TRPV2 – ANK_REP_REGION domain-containing protein in Gallus gallus

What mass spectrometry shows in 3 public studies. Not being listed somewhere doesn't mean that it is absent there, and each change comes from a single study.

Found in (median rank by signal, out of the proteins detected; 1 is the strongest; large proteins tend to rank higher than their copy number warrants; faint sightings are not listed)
  embryonic fibroblasts; #1400 of 2300 (1 study)

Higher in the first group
  day 15 vs day 1 of chondrogenic culture [chondrogenic micromass cultures from chicken embryonic limb bud chondroprogenitor cells]: quantified only in Day 15 (n=3)
  day 6 vs day 1 of chondrogenic culture [chondrogenic micromass cultures from chicken embryonic limb bud chondroprogenitor cells]: quantified only in Day 6 (n=3)

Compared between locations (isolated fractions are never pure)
  migrasomes (collagen) vs cell body [Gallus gallus embryo cells]: 3.4× higher (n=3)
  migrasomes (trypsin) vs cell body [Gallus gallus embryo cells]: 2.5× higher (n=2)